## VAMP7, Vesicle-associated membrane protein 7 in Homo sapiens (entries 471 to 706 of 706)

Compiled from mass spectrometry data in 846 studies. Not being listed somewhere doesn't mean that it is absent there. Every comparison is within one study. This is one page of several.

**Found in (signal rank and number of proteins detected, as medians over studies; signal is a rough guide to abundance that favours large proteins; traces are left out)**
neural stem cells: no. 4500 of 8400 (2 studies, 4300 to 4800)
HEL92.1.7 cells: no. 3800 of 5800 (1 study)
kidney tubulointerstitium: no. 4100 of 6800 (1 study)
low-grade serous ovarian carcinoma cell lines: no. 3700 of 5500 (1 study)
NCI-H292 cells: no. 3900 of 6000 (1 study)
colorectal tumor: no. 4500 of 8000 (2 studies, 4000 to 5000)
HFFF-TERT fibroblasts (Homo sapiens with Human betaherpesvirus 5): no. 4400 of 7800 (1 study)
pluripotent stem cells: no. 3800 of 5600 (1 study)
THP-1 macrophages (Homo sapiens with Vaccinia virus): no. 4300 of 7200 (1 study)
BE(2)-C cells: no. 4400 of 7400 (1 study)
fibroblasts (Homo sapiens with Human betaherpesvirus 5): no. 4200 of 6900 (1 study)
SK-N-BE(2) cells: no. 3900 of 6000 (1 study)
SET-2 cells: no. 3900 of 5900 (1 study)
SNU-423 cells: no. 4200 of 6600 (1 study)
medulloblastoma: no. 4500 of 7700 (2 studies, 4000 to 5000)
Huh7 cells (Homo sapiens with SARS coronavirus): no. 4100 of 6500 (1 study)
cardiac organoids: no. 4200 of 6600 (1 study)
lentoid bodies: no. 4800 of 8700 (1 study)
RS4;11 cells: no. 4000 of 5800 (1 study)
white matter: no. 4300 of 6900 (1 study)
MRC-5 cells: no. 4000 of 5900 (1 study)
KM12 cells: no. 4300 of 6700 (1 study)
iPSC-derived neural cells: no. 4800 of 8300 (1 study)
HFFF2 cells: no. 4400 of 6700 (1 study)
JJN-3 cells: no. 4900 of 8400 (1 study)
MRC-5 cells (Homo sapiens with Simian adenovirus Y25 with Severe acute respiratory syndrome coronavirus 2): no. 4100 of 5900 (1 study)
KG-1a cells: no. 4200 of 6000 (1 study)
induced neurons: no. 4700 of 7600 (3 studies, 2200 to 5000)
induced pluripotent stem cells: no. 4800 of 7800 (8 studies, middle half 3500 to 5100)
enteroids: no. 4400 of 6300 (1 study)
renal proximal tubular epithelial cells: no. 4800 of 7500 (1 study)
1BR3-hTERT cells: no. 4800 of 7400 (1 study)
pancreatic neuroendocrine neoplasm: no. 4600 of 7000 (1 study)
renal proximal tubular epithelial cells (Homo sapiens with BK polyomavirus): no. 4800 of 7500 (1 study)
iPSC-derived neurons: no. 4900 of 7500 (2 studies, 4500 to 5200)
SW1990 cells: no. 4800 of 7000 (1 study)
SEM cells: no. 5200 of 8100 (1 study)
urothelial cells: no. 5000 of 7500 (1 study)
urothelial cells (Homo sapiens with BK polyomavirus): no. 5100 of 7500 (1 study)
D283 Med cells: no. 6000 of 9600 (1 study)

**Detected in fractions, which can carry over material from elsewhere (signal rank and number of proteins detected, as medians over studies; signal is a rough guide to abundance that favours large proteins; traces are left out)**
HEK293T cells, lysosomes: no. 52 of 2700 (1 study)
K562 cells, lysosomes: no. 120 of 3700 (1 study)
NB-EBC1 cells, plasma membrane: no. 150 of 5000 (1 study)
MT-2 cells, extracellular vesicles (Homo sapiens with human T-lymphotropic virus 1): no. 71 of 570 (1 study)
SHEP21N cells, membranes: no. 180 of 3200 (1 study)
A549 cells, late endosomes (Homo sapiens with Influenza A virus): no. 360 of 7200 (1 study)
SH-SY5Y cells, plasma membrane: no. 310 of 4600 (1 study)
lung adenocarcinoma cell lines, membranes: no. 230 of 2200 (1 study)
IMR-5 cells, plasma membrane: no. 340 of 4500 (1 study)
NLF cells, plasma membrane: no. 350 of 4300 (1 study)
SK-N-AS cells, plasma membrane: no. 390 of 4400 (1 study)
K562 cells, mitochondria insoluble fraction: no. 310 of 2700 (1 study)
NGP cells, plasma membrane: no. 460 of 5500 (1 study)
C91/PL cells, virions (Homo sapiens with Human T-lymphotropic virus 1): no. 300 of 2100 (1 study)
K562 cells, lysosomal insoluble fraction: no. 390 of 3600 (1 study)
HEK293T cells, extracellular vesicles: no. 340 of 2300 (4 studies, 320 to 630)
ARPE-19 cells, late endosomes: no. 380 of 2400 (1 study)
PC-3 cells, membranes: no. 540 of 4600 (1 study)
IMR-90 cells, lysosomes: no. 300 of 1300 (1 study)
A549 cells, early endosomes (Homo sapiens with Influenza A virus): no. 720 of 7400 (1 study)
P493-6 cells, membranes: no. 450 of 2700 (1 study)
rhabdomyosarcoma cells, membranes: no. 610 of 4500 (1 study)
HL-60 cells, SMA-resistant membranes: no. 350 of 1400 (1 study)
Kelly cells, plasma membrane: no. 570 of 3400 (1 study)
IMR-90 cells, soluble fraction: no. 830 of 7100 (1 study)
myoblasts, membranes: no. 550 of 3000 (1 study)
NBL-S cells, plasma membrane: no. 700 of 4800 (1 study)
PANC-1 cells, extracellular vesicles: no. 600 of 2500 (1 study)
IMR-90 cells, insoluble fraction: no. 1000 of 7300 (1 study)
neuroblastoma xenograft, plasma membrane: no. 780 of 4300 (1 study)
MRC-5 cells, membranes: no. 640 of 2800 (1 study)
glioblastoma cells, mitochondria-associated membranes: no. 1100 of 7500 (1 study)
fibroblasts, organelles (Homo sapiens with Murine respirovirus): no. 1100 of 6700 (1 study)
fibroblasts, organelles: no. 1100 of 6700 (1 study)
SK-N-BE(2)-C cells, plasma membrane: no. 950 of 4900 (1 study)
ARPE-19 cells, early endosomes: no. 700 of 2600 (1 study)
N/TERT keratinocytes, cell surface: no. 760 of 2800 (1 study)
HEK293T cells, REEP5-positive ER membrane vesicles: no. 870 of 3700 (1 study)
HEK293T cells, microsomes: no. 1200 of 6400 (1 study)
metastatic melanoma tissue, extracellular vesicles: no. 1200 of 6000 (1 study)
PC-3 cells, extracellular vesicles: no. 920 of 3600 (1 study)
HEK293F cells, microsomes: no. 940 of 3500 (1 study)
HEK293 cells, mitochondria: no. 1300 of 7000 (2 studies, 1200 to 1500)
BEAS-2B cells, cytoplasm: no. 1000 of 3800 (1 study)
LAPC-4 cells, extracellular vesicles: no. 1300 of 5600 (1 study)
K562 cells, NP-40-soluble fraction: no. 1600 of 5400 (1 study)
engineered vascular tissue, ECM-enriched extract (guanidine): no. 2100 of 7800 (1 study)

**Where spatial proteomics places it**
Golgi apparatus, including endosome and lysosome: HCC827 cells, MCF7 cells, NCI-H322 cells, U251 cells
lysosome: HFFF2 cells, U2OS cells, iNeurons

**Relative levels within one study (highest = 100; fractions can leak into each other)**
central nervous system cancer cell lines 100, biliary tract cancer cell lines 87, kidney cancer cell lines 78, thyroid cancer cells 75, down to bone cancer cell lines 44
BT-549 cells 100, MCF7 cells 57, HCC1187 cells 56, HCC70 cells 54, down to HCC1569 cells 33
BT-549 cells 100, MDA-MB-468 cells 80, MDA-MB-453 cells 64, MDA-MB-231 cells 59, down to HCC1599 cells 35
foreskin fibroblasts 100, induced pluripotent stem cells 27, embryoid bodies 22
RKO cells 100, HT-29 cells 37, induced pluripotent stem cells 18
foreskin fibroblasts 100, embryoid bodies 70, embryonic stem cells 54
Caki-1 cells 100, A-498 cells 100, ACHN cells 55, ECRF24 cells 55, down to Caki-2 cells 38
Mono-Mac-6 cells 100, MM6 cells 94, MM1 cells 84, PL-21 cells 82, down to KG-1a cells 28
SK-MEL-3 cells 100, RPMI-7951 cells 71, SK-MEL-1 cells 54, A375 cells 45, down to G-361 cells 43
Kasumi-10 cells 100, TMD5 cells 75, ALL-PO cells 72, COG-LL-394h cells 66, down to REH cells 37
COR-L24 cells 100, KYSE-270 cells 73, TT cells 64, SU.86.86 cells 47
HEK293T cells 100, Jurkat cells 69, SK-N-AS cells 57, CAL-33 cells 44
HEK293T cells 100, U2OS cells 87, RPE1 cells 60, HCT116 cells 52
SNU-182 cells 100, PLC/PRF/5 cells 98, SNU-387 cells 82, HuH-1 cells 78, down to HepG2 cells 33
BLM cells 100, SK-MEL-2 cells 95, NCI-H1975 cells 86, K562 cells 80, down to Jurkat cells 41
HPAC cells 100, AsPC-1 cells 92, PANC-1 cells 75, MIA PaCa-2 cells 61, down to Panc 10.05 cells 14
SNU-182 cells 100, PLC/PRF/5 cells 98, SNU-387 cells 82, HuH-1 cells 79, down to HepG2 cells 33
astrocytes 100, GIN31 cells 51, GIN8 cells 49, GIN28 cells 44
JHOC-5 cells 100, CaOV3 cells 95, SK-OV-3 cells 86, ES-2 cells 80, down to KURAMOCHI cells 29
K562 cells 100, NOMO-1 cells 50, MOLM-16 cells 44
BT-549 cells 100, MDA-MB-231 cells 37, MCF10A cells 12
fractions of HEK293T cells: microsomes 100, REEP5-positive ER membrane vesicles 88, whole 39
fractions of HEK293T cells: microsomes 100, SEC61b-positive ER membrane vesicles 74, whole 39
fractions of MDA-MB-231 cells: small extracellular vesicles 100, blebbisomes 31, large extracellular vesicles 22, motile vesicles 20

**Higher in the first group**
human 22Rv1 prostate cancer cells; long-term zinc treatment vs untreated: 2× (n=3)
human A549 cells; NS1 G184R vs NS1 G184 virus (dsRNA-binding mutant, F103/M106 background): 1.9× (n=6)
human bone marrow-derived mesenchymal stromal cells expanded in culture; adipogenic differentiation (14 days) vs undifferentiated: 1.9× (n=5)
human BT-549 breast cancer cells vs human MCF-10A breast epithelial cells; BT-549 triple-negative breast cancer cells vs non-tumorigenic MCF-10A cells: 8.4× (n=9)
engineered cardiac microtissues from human embryonic stem cell-derived cardiomyocytes and fibroblasts; hESC-macrophage engraftment vs no macrophages, day 14: 1.7× (n=9)
primary human coronary artery endothelial cells cultured for 7 days; 1% O2 vs 20% O2 for 7 days: 1.8× (n=5)
10-week cortical organoids differentiated from human induced pluripotent stem cells vs human induced pluripotent stem cells (UCLiOO017-A-1 line); cortical organoids (IDMA medium) vs undifferentiated iPSCs: 2.2× (n=3)
10-week cortical organoids differentiated from human induced pluripotent stem cells vs human induced pluripotent stem cells (UCLiOO017-A-1 line); cortical organoids (BrainPhys medium) vs undifferentiated iPSCs: 2.2× (n=3)
normal human dermal fibroblasts cultured in vitro; conversion into adipocyte-like cells vs non-converted fibroblasts: 5.3× (n=6)
human neocortex-derived neuroepithelial stem cell cultures; 30 days of differentiation vs undifferentiated stem cells: 3.1× (n=3)
human neocortex-derived neuroepithelial stem cell cultures; 60 days of differentiation vs undifferentiated stem cells: 4.2× (n=3)
human neocortex-derived neuroepithelial stem cell cultures; 90 days of differentiation vs undifferentiated stem cells: 3.9× (n=3)
human neocortex-derived neuroepithelial stem cell cultures; 120 days of differentiation vs undifferentiated stem cells: 2.3× (n=2)
microdissected parenchymal regions of pancreas from pancreatic ductal adenocarcinoma patients; neoplastic parenchyma vs histologically healthy acinar parenchyma: 2.5× (n=9)
patient-derived GNS166 glioma stem cells cultured as adherent neural stem cell cultures; 5 µM FRB44 vs untreated: 1.6× (n=4)
patient-derived GNS166 glioma stem cells cultured as adherent neural stem cell cultures; 5 µM FRB56 vs untreated: 1.7× (n=4)
human HEK293 cells; MRPS27 knockout vs wild type: 2.4× (n=4)
human HEK293T cells; MG132 vs DMSO in complete medium: 2× (n=4)
human HEK293T cells; MG132 vs DMSO in cysteine-free medium: 2.3× (n=4)
human imBMEP-A immortalized bone marrow erythroid progenitor cells; day 7 vs day 0 of differentiation: 4.3× (n=8)
human IMR-32 neuroblastoma cells stably transduced with shRNA lentivirus; PHLDA1 silencing vs control shRNA: 2.4× (n=5)
human induced pluripotent stem cells differentiated into keratinocytes in culture; day 17 of differentiation vs day 0: 1.9× (n=5)
human Ff-I01 iPSCs differentiated into hepatocyte-like cells in 2D culture; day 7 of differentiation vs day 0 iPSCs: 1.7× (n=3)
human Ff-I01 iPSCs differentiated into hepatocyte-like cells in 2D culture; day 9 of differentiation vs day 0 iPSCs: 1.7× (n=3)
human Ff-I01 iPSCs differentiated into hepatocyte-like cells in 2D culture; day 11 of differentiation vs day 0 iPSCs: 1.8× (n=3)
human Ff-I01 iPSCs differentiated into hepatocyte-like cells in 2D culture; day 13 of differentiation vs day 0 iPSCs: 2× (n=3); this study has 2 more such comparisons
liver tissue from patients with hepatocellular carcinoma; hepatocellular carcinoma tumor vs adjacent non-tumor tissue: 2.1× (n=124)
fresh-frozen tumour tissue from patients with liver or bile duct cancers; hepatocellular carcinoma vs intrahepatic cholangiocarcinoma on normal liver: 1.8× (n=6)
human MCF10A cells; TGF-β1 (10 days) vs untreated: 1.3× (n=2)
human MCF7 breast cancer cells; STARD7 shRNA knockdown vs control shRNA: 1.7× (n=3)
human MCF7 breast cancer cells; long-term estrogen-deprived (LTED) vs parental, both serum-starved and unstimulated: 2.5× (n=3)
human MCF7 breast cancer cells; tamoxifen-resistant (TAMR) vs parental, both serum-starved and unstimulated: 2.2× (n=3)
human MCF7 breast cancer cells; long-term estrogen-deprived (LTED) cells in their own estrogen-free medium vs parental cells in normal medium: 2.8× (n=3)
human MCF7 breast cancer cells; tamoxifen-resistant (TAMR) cells with 4-hydroxytamoxifen vs parental cells in normal medium: 2.4× (n=3)
human MCF7 breast cancer cells; long-term estrogen deprivation vs parental regular medium: 2.3× (n=3)
human MDA-MB-231 breast cancer cells; palbociclib (7 days) vs DMSO, in serum-containing medium: 1.7× (n=2)
human MDA-MB-231 breast cancer cells; palbociclib (7 days) vs DMSO, serum-free medium for the last 24 h: 1.6× (n=3)
serum-free culture medium of human MDA-MB-231 breast cancer cells; palbociclib (7 days) vs DMSO: 2× (n=3)
human MDA-MB-231 breast cancer cells vs human MCF-10A breast epithelial cells; MDA-MB-231 triple-negative breast cancer cells vs non-tumorigenic MCF-10A cells: 3× (n=9)
human MDA-MB-231 triple-negative breast cancer cells; radioresistant vs parental (radiosensitive): 2.8× (n=3)
human MM.1S multiple myeloma cells; E14 (1 µM, 18 h) vs DMSO: 1.6× (n=4)
human PC3 prostate cancer cells vs human RWPE-1 benign prostate epithelial cells; PC3 prostate cancer cells vs benign RWPE-1 cells, both in MEM: 1.5× (n=3)
laser-microdissected cells from formalin-fixed prostate tissue of a patient with signet ring cell carcinoma; signet ring carcinoma cells vs non-cancerous epithelial cells: 1.7× (n=3)
human RPE1 cells arrested in G1 with palbociclib; palbociclib alone (enlarged) vs palbociclib plus Torin1 for 6 days: 1.5× (n=3)
human RPE1 cells arrested in G1 with palbociclib; enlarged cells vs contact-inhibited cells, both in palbociclib for 6 days: 1.6× (n=3)
human SH-SY5Y neuroblastoma cells; differentiation for 10 days vs undifferentiated, wild type: 2× (n=3)
full-thickness skin biopsies from leg wounds of healthy older adults; 2 days after wounding vs 1 day after wounding: 1.4× (n=14)
full-thickness skin biopsies from leg wounds of healthy older adults; 7 days after wounding vs 1 day after wounding: 1.4× (n=14)
human SKOV3-IP1 ovarian cancer cells; 500 nM decitabine vs untreated: 1.6× (n=3)
sonicate fluid from arthroplasty components removed at revision surgery from people; periprosthetic joint infection vs non-infectious arthroplasty failure: 1.5× (n=24)
human SUM159 breast cancer cells; MZ1-resistant vs parental: 2.7× (n=4)
culture supernatant of human THP-1 cells; TNF plus cycloheximide (24 h) vs before treatment: 2.2× (n=4)
PMA-differentiated human THP-1 macrophages vs human THP-1 cells; PMA-differentiated M0 macrophages vs undifferentiated THP-1 monocytes: 1.6× (n=3)
small extracellular vesicles from human triple-negative breast cancer cells; chloroquine vs untreated: 1.4× (n=3)
human naive pluripotent stem cells differentiated in 2D culture toward trophectoderm; 2% DMSO vs N2B27 medium without DMSO: 1.6×

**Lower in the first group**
primary human brain astrocytes cultured from healthy cortical tissue; SARS-CoV-2 infection vs mock: 1.3× (n=3)
primary B cells isolated from human peripheral blood and cultured; EBV infection (2 days) vs uninfected: 1.3× (n=3)
primary B cells isolated from human peripheral blood and cultured; EBV infection (4 days) vs uninfected: 1.5× (n=3)
primary B cells isolated from human peripheral blood and cultured; EBV infection (7 days) vs uninfected: 1.5× (n=3)
primary B cells isolated from human peripheral blood and cultured; EBV infection (14 days) vs uninfected: 1.5× (n=3)
extracellular vesicles from human HEK-293T cells; TSPAN2 overexpression vs CD63 overexpression: 2.2× (n=3)
human HEK293T cells; ATP5PD knockout vs wild type: 1.5× (n=3)
lysosomes purified from human HEK293T cells; LYSET knockout vs wild type: 1.7× (n=3)
immature hepatocytes (day 16 of differentiation) derived from human embryonic stem cells; HNF4A DNA-binding domain deletion vs wild type, at day 16: 1.7× (n=4)
human HT-1080 fibrosarcoma cells; miR-940 overexpression vs control pre-miR transfection: 3.7× (n=4)
human HT-1080 fibrosarcoma cells; RSL3 vs vehicle (DMSO): 1.3× (n=3)
human HT-29 colorectal adenocarcinoma cells; 25 µM mitragynine (24 h) vs DMSO vehicle: 1.8× (n=5)
H9 human embryonic stem cells differentiating into induced neurons by NGN2 induction; day 1 vs day 0 of neuronal differentiation: 1.4× (n=2)
H9 human embryonic stem cells differentiating into induced neurons by NGN2 induction; day 2 vs day 0 of neuronal differentiation: 1.4× (n=2)
human induced pluripotent stem cells 201B7 vs human dermal fibroblasts HDF1388 in culture; iPSC 201B7 vs parental dermal fibroblasts: 5.6× (n=3)
human iPSC-derived cardiomyocytes; day 60 vs day 5 of maturation, wild type: quantified only in WT day 5 (n=3)
human K029A melanoma cells; chronic BRAF-inhibitor resistant vs parental, both DMSO-treated: 1.7× (n=3)
lysosomes isolated by Lyso-IP from human K562 CRISPRi cells (total lysosomal extract); ATP6V1E1 knockdown vs non-targeting control: 1.3× (n=3)
human K562 chronic myeloid leukemia cells and their imatinib-resistant derivative ImR; imatinib-resistant ImR vs parental K562, both drug-free: 1.7× (n=4)
mitochondria isolated from COX4I1-knockout human MOLM-13 leukemia cells; wild-type COX4I1 cDNA vs empty vector: 1.4× (n=3)
extracellular vesicles secreted by human MOLM-14 acute myeloid leukemia cells; 100 nM crenolanib vs DMSO control: 1.8× (n=3)
extracellular vesicles secreted by human MOLM-14 acute myeloid leukemia cells; 10 nM crenolanib plus 50 nM HPI-1 vs DMSO control: 1.7× (n=3)
human PC-3 prostate cancer cells; long-term zinc treatment vs untreated: 1.6× (n=3)
culture supernatant of human U937 cells; IDN-6556 added to TNF plus Smac mimetic (7 h): 4.3× (n=4)
tissue-engineered human veins; reconditioning with whole blood vs decellularized: 1.3× (n=15)

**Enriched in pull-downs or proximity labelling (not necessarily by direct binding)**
anti-HA pull-downs from human A549 cells expressing HA-tagged viral proteins; HA-SARS-CoV-2 ORF3 pull-down vs control pull-down: 4.1× (n=4)
anti-p62 immunoprecipitates from human A549 cells vs IgG control immunoprecipitates from human A549 cells; p62 pull-down vs IgG control, untreated cells: 3.5× (n=4)
anti-FLAG pull-downs from human HEK293 cells; FLAG-ACAD11 pull-down vs empty vector control pull-down: 2.3× (n=5)
Strep-Tactin pull-downs from human HEK293 Jump-In cells expressing Strep-HA tagged bait; SLC6A8 wild-type pull-down vs GFP alone: quantified only in SLC6A8 WT (n=2)
anti-GFP pull-downs from human HEK293 cells; GFP-NRBP1 pull-down vs wild-type cells (no GFP), untreated: 2× (n=5, technical repeats)
anti-GFP pull-downs from human HEK293 cells; GFP-NRBP1 pull-down vs wild-type cells (no GFP), both treated with 0.5 M sorbitol for 30 min: 2.5× (n=5, technical repeats)
GFP-Trap pull-downs from human HEK293 cells overexpressing EGFP-tagged constructs; EGFP-MAST1 truncation mast27 pull-down vs EGFP alone: 8.6× (n=3)
streptavidin pull-downs of biotinylated proteins from human Flp-In T-REx 293 cells expressing TurboID fusions; TurboID-TMEM192 vs cytosolic TurboID-NES, both after starvation and replenishment: quantified only in TMEM192 replenished (n=3)
lysosome immunoprecipitations from human 293T cells expressing tagged TMEM192; TMEM192-3xHA vs TMEM192-2xFLAG IP, in parental cells: 8.6× (n=4)
lysosome immunoprecipitations from human 293T cells expressing tagged TMEM192; TMEM192-3xHA vs TMEM192-2xFLAG IP, in TECPR2 mutant cells: 8.1× (n=4)
acyl-biotin exchange pull-downs from human HEK293T cells; with hydroxylamine vs without hydroxylamine: 22× (n=2)
click chemistry streptavidin pull-downs (hydroxylamine eluted) from human HEK293T cells; alk-16 labelling vs DMSO, both hydroxylamine eluted: quantified only in alk-16 (n=3)
streptavidin pull-downs of APEX2-biotinylated proteins from human HEK293T cells; endosome APEX2 (2xFYVE) vs cytosolic APEX2 (NES): 2.3× (n=3)
streptavidin pull-downs of APEX2-biotinylated proteins from human HEK293T cells; lysosomal APEX2 (LAMP1) vs cytosolic APEX2 (NES): 6.6× (n=3)
streptavidin pull-downs of APEX2-biotinylated proteins from human HEK293T cells; late endosome/lysosome APEX2 (LAMTOR1) vs cytosolic APEX2 (NES): 4.9× (n=3)
Af1521 macrodomain pull-downs from human HEK293T cells expressing YFP-PARP14 vs empty control-bead pull-downs from human HEK293T cells expressing YFP-PARP14; Af1521 beads vs empty beads, with macrodomain 1 mutant PARP14 expressed: 2.1× (n=5, technical repeats)
APEX proximity-labelling pull-downs from human HEK293T cells; APEX-p62 pull-down vs APEX alone: 3.3× (n=5)
streptavidin pull-downs of biotinylated proteins from human Jurkat T cells; Kv1.3-TurboID fusion pull-down vs non-TurboID control pull-down: quantified only in Kv1.3-TurboID (n=3)
anti-FLAG pull-downs from human MDA-MB-231 cells; Flag-UBL3 pull-down vs Flag empty vector: 6.7× (n=3)
anti-FLAG pull-downs from human MDA-MB-231 cells; Flag-UBL3 pull-down vs Flag-UBL3 C113/114A mutant pull-down: 5.5× (n=3)
probe-labelled, click-enriched proteins from human PANC-1 cells overexpressing ZDHHC15; ZDHHC15(Y184G) vs wild-type ZDHHC15, both labelled with 20-cPr probe: 3.2× (n=4)
probe-labelled, click-enriched proteins from human PANC-1 cells overexpressing ZDHHC20; ZDHHC20(Y181G) vs wild-type ZDHHC20, both labelled with 18-Bz probe: 3.4× (n=4)

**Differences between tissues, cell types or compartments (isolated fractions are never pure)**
Homo sapiens A549 cells; late vs early endosomes, infected without amphotericin B: 2.7× higher (n=3)
Homo sapiens CD4+ T cells; membrane/organelle fraction vs cytosol, resting cells: 3.4× higher (n=3)
cortical brain tissue of healthy adult humans; isolated cerebral vessels vs bulk cortical tissue: 3.3× higher (n=4)
Homo sapiens; fibroblasts vs iPSCs: 3.3× higher (n=3)
Homo sapiens; foreskin fibroblasts vs HS980 embryonic stem cells: 1.8× higher (n=3)
Homo sapiens HEK293F cells; nuclear fraction vs cytoplasmic fraction: quantified only in cytoplasm input (n=4)
human HEK293T cells expressing cleavable epitope-tagged REEP5; microsomes vs cell lysate: 2.2× higher (n=3)
human HEK293T cells expressing cleavable epitope-tagged SEC61b; microsomes vs cell lysate: 2.5× higher (n=3)
Homo sapiens; HepG2 cells vs PH5CH hepatocytes: 1.7× lower (n=3)
Homo sapiens; Huh-7 Lunet hepatoma cells vs HEK293 cells: quantified only in HEK293 (n=4)
Homo sapiens; hiPS cells vs HEK293 cells, both carrying inducible KRAB-dCas9: 2.3× lower (n=3)
extracellular vesicles from conditioned medium of human Jurkat cells; 100,000 g pellet vs 10,000 g pellet: 2.9× higher (n=3)
Homo sapiens; KURAMOCHI vs OVSAHO cells: 1.7× lower (n=6)
Homo sapiens; KURAMOCHI vs NIHOVCAR3 cells: 2× lower (n=6)
Homo sapiens; KURAMOCHI vs CAOV3 cells: 3.3× lower (n=6)
extracellular vesicles from human MDA-MB-231 breast cancer cells; MoVes vs small EVs: 4.7× lower (n=3)
Homo sapiens; RKO cells vs iPSCs: 5.4× higher (n=3)
Homo sapiens trophectoderm stem cells; extruded nanovesicles vs whole cell lysate: 1.8× higher (n=5)

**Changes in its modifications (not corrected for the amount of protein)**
K137 ubiquitination (diGly remnant on lysine) (P51809): human SH-SY5Y cells; CCNF knockout vs wild type: 1.6× higher (n=4)
S167 phosphorylation (P51809): human MIA PaCa-2 cells; 10% serum (10 min) vs untreated: 2.4× higher (n=4)
S168 phosphorylation (P51809): FACS-sorted erythroid cells from in vitro differentiation of human CD34+ hematopoietic stem and progenitor cells; orthochromatic stage vs polychromatophilic stage: 2.4× higher (n=4)